Protein content of wild-type mouse hearts from PBS-injected controls (rows 1–259 of 3634)

Whole hearts were taken from wild-type mice injected with PBS. They served as controls in a study that used AAVMYO, a cardiomyocyte-targeting adeno-associated virus, to deliver the splicing regulator RBM20. RBM20 controls alternative splicing of titin and other cardiac transcripts.

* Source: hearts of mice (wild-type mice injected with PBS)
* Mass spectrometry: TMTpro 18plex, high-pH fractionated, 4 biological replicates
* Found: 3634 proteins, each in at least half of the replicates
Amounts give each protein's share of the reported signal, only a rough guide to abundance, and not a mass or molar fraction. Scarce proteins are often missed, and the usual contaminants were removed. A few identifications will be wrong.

| Symbol | Protein | Share (%) | Found in |
| --- | --- | --- | --- |
| Myh6 | Myosin-6 | 15 | 4/4 |
| Ttn | Titin | 6.1 | 4/4 |
| Tpm1 | Tropomyosin alpha-1 chain | 3 | 4/4 |
| Myl3 | Myosin light chain 3 | 2.6 | 4/4 |
| Atp5f1a | ATP synthase F(1) complex subunit alpha, mitochondrial | 1.6 | 4/4 |
| Myl2 | Myosin regulatory light chain 2, ventricular/cardiac muscle isoform | 1.6 | 4/4 |
| Slc25a4 | ADP/ATP translocase 1 | 0.96 | 4/4 |
| Atp5f1b | ATP synthase F(1) complex catalytic subunit beta, mitochondrial | 0.84 | 4/4 |
| Mybpc3 | Myosin-binding protein C, cardiac-type | 0.7 | 4/4 |
| Actn2 | Alpha-actinin-2 | 0.64 | 4/4 |
| Hadha | Trifunctional enzyme subunit alpha, mitochondrial | 0.59 | 4/4 |
| Atp2a2 | Sarcoplasmic/endoplasmic reticulum calcium ATPase 2 | 0.56 | 4/4 |
| Alb | Albumin | 0.5 | 4/4 |
| Plec | Plectin | 0.5 | 4/4 |
| Dsp | Desmoplakin | 0.48 | 4/4 |
| Myom2 | Myomesin 2 | 0.46 | 4/4 |
| Myom1 | Myomesin-1 | 0.44 | 4/4 |
| Hadhb | Trifunctional enzyme subunit beta, mitochondrial | 0.41 | 4/4 |
| Sptan1 | Spectrin alpha chain, non-erythrocytic 1 | 0.38 | 4/4 |
| Obscn | Obscurin | 0.38 | 4/4 |
| Des | Desmin | 0.37 | 4/4 |
| Cox4i1 | Cytochrome c oxidase subunit 4 isoform 1, mitochondrial | 0.35 | 4/4 |
| Hbb-bs | Beta-globin | 0.33 | 4/4 |
| Ryr2 | Ryanodine receptor 2 | 0.32 | 4/4 |
| Tnni3 | Troponin I, cardiac muscle | 0.32 | 4/4 |
| Lama2 | Laminin subunit alpha-2 | 0.32 | 4/4 |
| Vdac1 | Non-selective voltage-gated ion channel VDAC1 | 0.32 | 4/4 |
| Vcl | Vinculin | 0.31 | 4/4 |
| Uqcrc2 | Cytochrome b-c1 complex subunit 2, mitochondrial | 0.3 | 4/4 |
| Ndufs1 | NADH-ubiquinone oxidoreductase 75 kDa subunit, mitochondrial | 0.3 | 4/4 |
| Ckm | Creatine kinase M-type | 0.3 | 4/4 |
| Tnnt2 | Troponin T, cardiac muscle | 0.3 | 4/4 |
| Ckmt2 | Creatine kinase S-type, mitochondrial | 0.29 | 4/4 |
| Sptbn1 | Spectrin beta chain, non-erythrocytic 1 | 0.28 | 4/4 |
| Srl | Sarcalumenin | 0.28 | 4/4 |
| Aco2 | Aconitate hydratase, mitochondrial | 0.28 | 4/4 |
| Hspa9 | Stress-70 protein, mitochondrial | 0.27 | 4/4 |
| H2bc4 | Histone H2B type 1-C/E/G | 0.27 | 4/4 |
| Hspd1 | 60 kDa heat shock protein, mitochondrial | 0.27 | 4/4 |
| Tnnc1 | Troponin C, slow skeletal and cardiac muscles | 0.27 | 4/4 |
| Immt | MICOS complex subunit Mic60 | 0.26 | 4/4 |
| Dmd | Dystrophin | 0.26 | 4/4 |
| Acadvl | Very long-chain specific acyl-CoA dehydrogenase, mitochondrial | 0.26 | 4/4 |
| Sucla2 | Succinate--CoA ligase [ADP-forming] subunit beta, mitochondrial | 0.25 | 4/4 |
| Acsl1 | Long-chain-fatty-acid--CoA ligase 1 | 0.25 | 4/4 |
| Gapdh | Glyceraldehyde-3-phosphate dehydrogenase | 0.24 | 4/4 |
| Dync1h1 | Cytoplasmic dynein 1 heavy chain 1 | 0.24 | 4/4 |
| Mdh1 | Malate dehydrogenase, cytoplasmic | 0.24 | 4/4 |
| Acaa2 | 3-ketoacyl-CoA thiolase, mitochondrial | 0.24 | 4/4 |
| Ahnak | AHNAK nucleoprotein (desmoyokin) | 0.23 | 4/4 |
| Col6a3 | Collagen, type VI, alpha 3 | 0.23 | 4/4 |
| Idh2 | Isocitrate dehydrogenase [NADP], mitochondrial | 0.23 | 4/4 |
| Flnc | Filamin-C | 0.23 | 4/4 |
| Myh9 | Myosin-9 | 0.22 | 4/4 |
| Mb | Myoglobin | 0.22 | 4/4 |
| Sdha | Succinate dehydrogenase [ubiquinone] flavoprotein subunit, mitochondrial | 0.21 | 4/4 |
| Etfdh | Electron transfer flavoprotein-ubiquinone oxidoreductase, mitochondrial | 0.2 | 4/4 |
| Atp5pd | ATP synthase peripheral stalk subunit d, mitochondrial | 0.2 | 4/4 |
| Atp5po | ATP synthase peripheral stalk subunit OSCP, mitochondrial | 0.2 | 4/4 |
| Hspa8 | Heat shock cognate 71 kDa protein | 0.19 | 4/4 |
| Ogdh | 2-oxoglutarate dehydrogenase complex component E1 | 0.19 | 4/4 |
| Hspg2 | Basement membrane-specific heparan sulfate proteoglycan core protein | 0.19 | 4/4 |
| Lamc1 | Laminin subunit gamma-1 | 0.19 | 4/4 |
| H4c1 | Histone H4 | 0.18 | 4/4 |
| Cox6c | Cytochrome c oxidase subunit 6C | 0.18 | 4/4 |
| Acta1 | Actin, alpha skeletal muscle | 0.18 | 4/4 |
| Nebl | Nebulette | 0.18 | 4/4 |
| Mdh2 | Malate dehydrogenase, mitochondrial | 0.18 | 4/4 |
| Idh3a | Isocitrate dehydrogenase [NAD] subunit alpha, mitochondrial | 0.18 | 4/4 |
| Cs | Citrate synthase, mitochondrial | 0.17 | 4/4 |
| Uqcrc1 | Cytochrome b-c1 complex subunit 1, mitochondrial | 0.17 | 4/4 |
| Slc25a3 | Solute carrier family 25 member 3 | 0.16 | 4/4 |
| Atp5f1c | ATP synthase F(1) complex subunit gamma, mitochondrial | 0.16 | 4/4 |
| Cox5a | Cytochrome c oxidase subunit 5A, mitochondrial | 0.16 | 4/4 |
| Cpt2 | Carnitine O-palmitoyltransferase 2, mitochondrial | 0.16 | 4/4 |
| Ndufv2 | NADH dehydrogenase [ubiquinone] flavoprotein 2, mitochondrial | 0.16 | 4/4 |
| Pdha1 | Pyruvate dehydrogenase E1 component subunit alpha, somatic form, mitochondrial | 0.16 | 4/4 |
| Atp1a1 | Sodium/potassium-transporting ATPase subunit alpha-1 | 0.16 | 4/4 |
| Vim | Vimentin | 0.16 | 4/4 |
| Myh7 | Myosin-7 | 0.16 | 4/4 |
| Atp5me | ATP synthase F(0) complex subunit e, mitochondrial | 0.16 | 4/4 |
| Cox5b | Cytochrome c oxidase subunit 5B, mitochondrial | 0.15 | 4/4 |
| Fhl2 | Four and a half LIM domains protein 2 | 0.15 | 4/4 |
| Pygm | Glycogen phosphorylase, muscle form | 0.15 | 4/4 |
| Sdhb | Succinate dehydrogenase [ubiquinone] iron-sulfur subunit, mitochondrial | 0.15 | 4/4 |
| Dlat | Dihydrolipoyllysine-residue acetyltransferase component of pyruvate dehydrogenase complex, mitochondrial | 0.15 | 4/4 |
| Vwa8 | von Willebrand factor A domain-containing protein 8 | 0.15 | 4/4 |
| Hba | Hemoglobin subunit alpha | 0.15 | 4/4 |
| Hsp90ab1 | Heat shock protein HSP 90-beta | 0.15 | 4/4 |
| Fabp3 | Fatty acid-binding protein, heart | 0.14 | 4/4 |
| Lamb1 | Laminin subunit beta-1 | 0.14 | 4/4 |
| Lmna | Prelamin-A/C | 0.14 | 4/4 |
| Ndufa10 | NADH dehydrogenase [ubiquinone] 1 alpha subcomplex subunit 10, mitochondrial | 0.14 | 4/4 |
| Tln1 | Talin-1 | 0.14 | 4/4 |
| Pdhb | Pyruvate dehydrogenase E1 component subunit beta, mitochondrial | 0.14 | 4/4 |
| Tln2 | Talin-2 | 0.14 | 4/4 |
| Tubb4b | Tubulin beta-4B chain | 0.13 | 4/4 |
| H3c1 | Histone H3.1 | 0.13 | 2/4 |
| Myh11 | Myosin-11 | 0.13 | 4/4 |
| Got2 | Aspartate aminotransferase, mitochondrial | 0.13 | 4/4 |
| Lrpprc | Leucine-rich PPR motif-containing protein, mitochondrial | 0.13 | 4/4 |
| Etfa | Electron transfer flavoprotein subunit alpha, mitochondrial | 0.12 | 4/4 |
| Casq2 | Calsequestrin-2 | 0.12 | 4/4 |
| Aldoa | Fructose-bisphosphate aldolase A | 0.12 | 4/4 |
| Eef1a2 | Elongation factor 1-alpha 2 | 0.12 | 4/4 |
| Tufm | Elongation factor Tu, mitochondrial | 0.12 | 4/4 |
| Eno3 | Beta-enolase | 0.12 | 4/4 |
| Cox6b1 | Cytochrome c oxidase subunit 6B1 | 0.12 | 4/4 |
| Ndufv1 | NADH dehydrogenase [ubiquinone] flavoprotein 1, mitochondrial | 0.12 | 4/4 |
| Hist2h2aa1 | Histone H2A type 2-A | 0.12 | 4/4 |
| Ndufa4 | Cytochrome c oxidase subunit NDUFA4 | 0.12 | 4/4 |
| Slc25a12 | Electrogenic aspartate/glutamate antiporter SLC25A12, mitochondrial | 0.12 | 4/4 |
| Pkm | Pyruvate kinase PKM | 0.11 | 4/4 |
| Acadl | Long-chain specific acyl-CoA dehydrogenase, mitochondrial | 0.11 | 4/4 |
| H1-2 | Histone H1.2 | 0.11 | 4/4 |
| Ablim1 | Actin-binding LIM protein 1 | 0.11 | 4/4 |
| Ldb3 | LIM domain-binding protein 3 | 0.11 | 4/4 |
| Cpt1b | Carnitine O-palmitoyltransferase 1, muscle isoform | 0.11 | 4/4 |
| Acadm | Medium-chain specific acyl-CoA dehydrogenase, mitochondrial | 0.11 | 4/4 |
| Myoz2 | Myozenin-2 | 0.11 | 4/4 |
| Acat1 | Acetyl-CoA acetyltransferase, mitochondrial | 0.11 | 4/4 |
| Ndufs2 | NADH dehydrogenase [ubiquinone] iron-sulfur protein 2, mitochondrial | 0.11 | 4/4 |
| Atp5pb | ATP synthase peripheral stalk subunit b, mitochondrial | 0.11 | 4/4 |
| Flna | Filamin-A | 0.11 | 4/4 |
| Eef2 | Elongation factor 2 | 0.11 | 4/4 |
| Idh3b | Isocitrate dehydrogenase | 0.1 | 4/4 |
| Cyc1 | Cytochrome c1, heme protein, mitochondrial | 0.1 | 4/4 |
| Uqcrq | Cytochrome b-c1 complex subunit 8 | 0.1 | 4/4 |
| Echs1 | Enoyl-CoA hydratase, mitochondrial | 0.1 | 4/4 |
| Dld | Dihydrolipoyl dehydrogenase, mitochondrial | 0.1 | 4/4 |
| Ndufa9 | NADH dehydrogenase [ubiquinone] 1 alpha subcomplex subunit 9, mitochondrial | 0.099 | 4/4 |
| Uqcrb | Cytochrome b-c1 complex subunit 7 | 0.098 | 4/4 |
| Ctnna1 | Catenin alpha-1 | 0.098 | 4/4 |
| Naca | Nascent polypeptide-associated complex subunit alpha, muscle-specific form | 0.095 | 4/4 |
| Hk1 | Hexokinase-1 | 0.094 | 4/4 |
| Hspa5 | Endoplasmic reticulum chaperone BiP | 0.094 | 4/4 |
| Lamb2 | Laminin subunit beta-2 | 0.094 | 4/4 |
| Speg | Striated muscle-specific serine/threonine-protein kinase | 0.093 | 4/4 |
| Phb2 | Prohibitin-2 | 0.091 | 4/4 |
| Slc25a11 | Mitochondrial 2-oxoglutarate/malate carrier protein | 0.091 | 4/4 |
| Pkp2 | Plakophilin-2 | 0.091 | 4/4 |
| Dnm1l | Dynamin-1-like protein | 0.091 | 4/4 |
| Nexn | Nexilin | 0.09 | 4/4 |
| Lmnb1 | Lamin-B1 | 0.09 | 4/4 |
| Vdac3 | Non-selective voltage-gated ion channel VDAC3 | 0.089 | 4/4 |
| Pgk1 | Phosphoglycerate kinase 1 | 0.089 | 4/4 |
| Pdlim5 | PDZ and LIM domain protein 5 | 0.089 | 4/4 |
| Nid1 | Nidogen-1 | 0.088 | 4/4 |
| Sptb | Spectrin beta chain, erythrocytic | 0.088 | 4/4 |
| Uqcrfs1 | Cytochrome b-c1 complex subunit Rieske, mitochondrial | 0.088 | 4/4 |
| Vdac2 | Non-selective voltage-gated ion channel VDAC2 | 0.088 | 4/4 |
| Pgm1 | Phosphoglucomutase-1 | 0.088 | 4/4 |
| Sorbs1 | Sorbin and SH3 domain-containing protein 1 | 0.088 | 4/4 |
| Anxa6 | Annexin A6 | 0.087 | 4/4 |
| Plin4 | Perilipin-4 | 0.086 | 4/4 |
| Opa1 | Dynamin-like GTPase OPA1, mitochondrial | 0.086 | 4/4 |
| Nrap | Nebulin-related-anchoring protein | 0.086 | 4/4 |
| Chchd3 | MICOS complex subunit Mic19 | 0.085 | 4/4 |
| Crat | Carnitine O-acetyltransferase | 0.085 | 4/4 |
| Cavin1 | Caveolae-associated protein 1 | 0.085 | 4/4 |
| Hadh | Hydroxyacyl-coenzyme A dehydrogenase, mitochondrial | 0.085 | 4/4 |
| Xirp2 | Xin actin-binding repeat-containing protein 2 | 0.084 | 4/4 |
| Decr1 | 2,4-dienoyl-CoA reductase [(3E)-enoyl-CoA-producing], mitochondrial | 0.083 | 4/4 |
| Msn | Moesin | 0.082 | 4/4 |
| Jup | Junction plakoglobin | 0.081 | 4/4 |
| Dbt | Lipoamide acyltransferase component of branched-chain alpha-keto acid dehydrogenase complex, mitochondrial | 0.081 | 4/4 |
| Letm1 | Mitochondrial proton/calcium exchanger protein | 0.081 | 4/4 |
| Tf | Serotransferrin | 0.08 | 4/4 |
| Lonp1 | Lon protease homolog, mitochondrial | 0.079 | 4/4 |
| Eno1 | Alpha-enolase | 0.079 | 4/4 |
| Fh | Fumarate hydratase, mitochondrial | 0.079 | 4/4 |
| Col6a1 | Collagen alpha-1(VI) chain | 0.079 | 4/4 |
| Cltc | Clathrin heavy chain 1 | 0.078 | 4/4 |
| Col6a2 | Collagen alpha-2(VI) chain | 0.077 | 4/4 |
| Ndufs8 | NADH dehydrogenase [ubiquinone] iron-sulfur protein 8, mitochondrial | 0.077 | 4/4 |
| Slc25a20 | Mitochondrial carnitine/acylcarnitine carrier protein | 0.077 | 4/4 |
| Lmo7 | LIM domain only 7 | 0.076 | 4/4 |
| Dst | Dystonin | 0.075 | 4/4 |
| Pdhx | Pyruvate dehydrogenase protein X component, mitochondrial | 0.074 | 4/4 |
| Ndufb10 | NADH dehydrogenase [ubiquinone] 1 beta subcomplex subunit 10 | 0.074 | 4/4 |
| Ivd | Isovaleryl-CoA dehydrogenase, mitochondrial | 0.073 | 4/4 |
| Oxct1 | Succinyl-CoA:3-ketoacid coenzyme A transferase 1, mitochondrial | 0.073 | 4/4 |
| Ldhb | L-lactate dehydrogenase B chain | 0.073 | 4/4 |
| Fga | Fibrinogen alpha chain | 0.072 | 4/4 |
| Etfb | Electron transfer flavoprotein subunit beta | 0.072 | 4/4 |
| H3c2 | Histone H3.2 | 0.072 | 2/4 |
| Fgb | Fibrinogen beta chain | 0.071 | 4/4 |
| Slc25a13 | Electrogenic aspartate/glutamate antiporter SLC25A13, mitochondrial | 0.071 | 4/4 |
| Ndufs3 | NADH dehydrogenase [ubiquinone] iron-sulfur protein 3, mitochondrial | 0.071 | 4/4 |
| Nipsnap2 | Protein NipSnap homolog 2 | 0.071 | 4/4 |
| Ndufa7 | NADH dehydrogenase [ubiquinone] 1 alpha subcomplex subunit 7 | 0.071 | 4/4 |
| Apoa1 | Apolipoprotein A-I | 0.07 | 4/4 |
| Got1 | Aspartate aminotransferase, cytoplasmic | 0.07 | 4/4 |
| Ktn1 | Kinectin | 0.07 | 4/4 |
| Sorbs2 | Sorbin and SH3 domain-containing protein 2 | 0.07 | 4/4 |
| Aldh6a1 | Methylmalonate-semialdehyde/malonate-semialdehyde dehydrogenase [acylating], mitochondrial | 0.07 | 4/4 |
| Samm50 | Sorting and assembly machinery component 50 homolog | 0.069 | 4/4 |
| Acad12 | Acyl-Coenzyme A dehydrogenase family, member 12 | 0.069 | 4/4 |
| Suclg1 | Succinate--CoA ligase [ADP/GDP-forming] subunit alpha, mitochondrial | 0.069 | 4/4 |
| Hk2 | Hexokinase-2 | 0.069 | 4/4 |
| Tns1 | Tensin-1 | 0.069 | 4/4 |
| Tmod1 | Tropomodulin-1 | 0.068 | 4/4 |
| Idh3g | Isocitrate dehydrogenase [NAD] subunit gamma 1, mitochondrial | 0.068 | 4/4 |
| Coq8a | Atypical kinase COQ8A, mitochondrial | 0.068 | 4/4 |
| Aifm1 | Apoptosis-inducing factor 1, mitochondrial | 0.067 | 4/4 |
| Atp1b1 | Sodium/potassium-transporting ATPase subunit beta-1 | 0.067 | 4/4 |
| Mtco2 | Cytochrome c oxidase subunit 2 | 0.067 | 4/4 |
| H1-4 | Histone H1.4 | 0.067 | 4/4 |
| Ndufa8 | NADH dehydrogenase [ubiquinone] 1 alpha subcomplex subunit 8 | 0.066 | 4/4 |
| Tuba4a | Tubulin alpha-4A chain | 0.066 | 4/4 |
| Fgg | Fibrinogen gamma chain | 0.066 | 4/4 |
| Eif3a | Eukaryotic translation initiation factor 3 subunit A | 0.066 | 4/4 |
| Cycs | Cytochrome c, somatic | 0.065 | 4/4 |
| Ndufa13 | NADH dehydrogenase [ubiquinone] 1 alpha subcomplex subunit 13 | 0.065 | 4/4 |
| Canx | Calnexin | 0.065 | 4/4 |
| Pgam2 | Phosphoglycerate mutase 2 | 0.064 | 4/4 |
| Ech1 | Delta(3,5)-Delta(2,4)-dienoyl-CoA isomerase, mitochondrial | 0.064 | 4/4 |
| Ehd4 | EH domain-containing protein 4 | 0.064 | 4/4 |
| Myh14 | Myosin-14 | 0.064 | 4/4 |
| Hnrnpa2b1 | Heterogeneous nuclear ribonucleoproteins A2/B1 | 0.064 | 4/4 |
| Ndufb5 | NADH dehydrogenase [ubiquinone] 1 beta subcomplex subunit 5, mitochondrial | 0.063 | 4/4 |
| Ehd2 | EH domain-containing protein 2 | 0.063 | 4/4 |
| Ndufab1 | Acyl carrier protein, mitochondrial | 0.063 | 4/4 |
| Capzb | F-actin-capping protein subunit beta | 0.063 | 4/4 |
| Smyd1 | Histone-lysine N-methyltransferase Smyd1 | 0.063 | 4/4 |
| Ppp1r12b | Protein phosphatase 1 regulatory subunit 12B | 0.063 | 4/4 |
| Hsp90b1 | Endoplasmin | 0.062 | 4/4 |
| Pfkm | ATP-dependent 6-phosphofructokinase, muscle type | 0.062 | 4/4 |
| Ywhae | 14-3-3 protein epsilon | 0.061 | 4/4 |
| Afg3l2 | Mitochondrial inner membrane m-AAA protease component AFG3L2 | 0.061 | 4/4 |
| Capza2 | F-actin-capping protein subunit alpha-2 | 0.06 | 4/4 |
| Ak1 | Adenylate kinase isoenzyme 1 | 0.06 | 4/4 |
| Ehd1 | EH domain-containing protein 1 | 0.06 | 4/4 |
| Unc45b | Protein unc-45 homolog B | 0.06 | 4/4 |
| Hspb1 | Heat shock protein beta-1 | 0.06 | 4/4 |
| Uba1 | Ubiquitin-like modifier-activating enzyme 1 | 0.059 | 4/4 |
| Svil | Supervillin | 0.059 | 4/4 |
| Hnrnpu | Heterogeneous nuclear ribonucleoprotein U | 0.058 | 4/4 |
| Ank2 | Ankyrin-2 | 0.058 | 4/4 |
| Fabp4 | Fatty acid-binding protein, adipocyte | 0.058 | 4/4 |
| Ccdc141 | Coiled-coil domain-containing protein 141 | 0.058 | 4/4 |
| Gpi | Glucose-6-phosphate isomerase | 0.058 | 4/4 |
| Trap1 | Heat shock protein 75 kDa, mitochondrial | 0.057 | 4/4 |
| Tgm2 | Protein-glutamine gamma-glutamyltransferase 2 | 0.057 | 4/4 |
| Vcp | Transitional endoplasmic reticulum ATPase | 0.057 | 4/4 |
| Dlst | Dihydrolipoyllysine-residue succinyltransferase component of 2-oxoglutarate dehydrogenase complex, mitochondrial | 0.057 | 4/4 |
| Atp5if1 | ATPase inhibitor, mitochondrial | 0.057 | 4/4 |
| Prdx1 | Peroxiredoxin-1 | 0.057 | 4/4 |
| Hsdl2 | Hydroxysteroid dehydrogenase-like protein 2 | 0.057 | 4/4 |
| Ywhag | 14-3-3 protein gamma | 0.056 | 4/4 |
| Lama4 | Laminin subunit alpha-4 | 0.056 | 4/4 |
| Cand2 | Cullin-associated NEDD8-dissociated protein 2 | 0.056 | 4/4 |
| Slc25a5 | ADP/ATP translocase 2 | 0.056 | 4/4 |
| Bag3 | BAG family molecular chaperone regulator 3 | 0.055 | 4/4 |
| Mccc1 | Methylcrotonoyl-CoA carboxylase subunit alpha, mitochondrial | 0.055 | 4/4 |
| Tpi1 | Triosephosphate isomerase | 0.055 | 4/4 |
| Pygb | Glycogen phosphorylase, brain form | 0.054 | 4/4 |
| Flnb | Filamin-B | 0.054 | 4/4 |
| Myo1c | Unconventional myosin-Ic | 0.054 | 4/4 |

The most abundant proteins are sarcomeric components such as cardiac myosin heavy chain (Myh6), titin, tropomyosin, the ventricular myosin light chains and cardiac myosin-binding protein C. Close behind are ATP synthase subunits, the ADP/ATP translocase and fatty-acid oxidation enzymes, which fits the heart's dependence on oxidative metabolism. Albumin and beta-globin come from blood retained in the tissue.